== SAOUHSC_01163 (Pseudouridine synthase) in Staphylococcus aureus [Q2FZ78] ==

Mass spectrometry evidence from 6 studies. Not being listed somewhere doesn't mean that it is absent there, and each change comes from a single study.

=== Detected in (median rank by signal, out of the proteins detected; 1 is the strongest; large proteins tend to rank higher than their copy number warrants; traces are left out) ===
* cultured cells: rank 530 of 1500 (5 studies, 420 to 690)

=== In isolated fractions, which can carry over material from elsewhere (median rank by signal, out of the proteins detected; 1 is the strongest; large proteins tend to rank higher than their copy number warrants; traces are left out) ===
* cultured cells, cell surface: rank 140 of 750 (1 study)

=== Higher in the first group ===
* monensin-resistant mutant 2 vs susceptible parent strain — Staphylococcus aureus USA300 JE2 strains grown in Mueller-Hinton broth — 1.3-fold (n=2)
* monensin-resistant mutant 3 vs susceptible parent strain — Staphylococcus aureus USA300 JE2 strains grown in Mueller-Hinton broth — 1.7-fold (n=2)
* monensin-resistant mutant 4 vs susceptible parent strain — Staphylococcus aureus USA300 JE2 strains grown in Mueller-Hinton broth — 1.5-fold (n=2)

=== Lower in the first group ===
* A549 cell infection environment vs TSB medium — ciprofloxacin-resistant Staphylococcus aureus (strain NCTC 8325 background) — 2.2-fold (n=3)
* A549 cell infection environment vs TSB medium — ciprofloxacin-sensitive Staphylococcus aureus (strain NCTC 8325 background) — 1.7-fold (n=3)